**Kryptolebias marmoratus XP_017287686.1 (60S ribosomal protein L23)**

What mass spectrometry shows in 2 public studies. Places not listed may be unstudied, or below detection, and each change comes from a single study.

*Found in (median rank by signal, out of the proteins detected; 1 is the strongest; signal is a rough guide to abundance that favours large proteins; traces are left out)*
* liver [rank 80 of 800 (1 study)]
* gonad [rank 140 of 370 (1 study)]
* forebrain [rank 330 of 1200 (1 study)]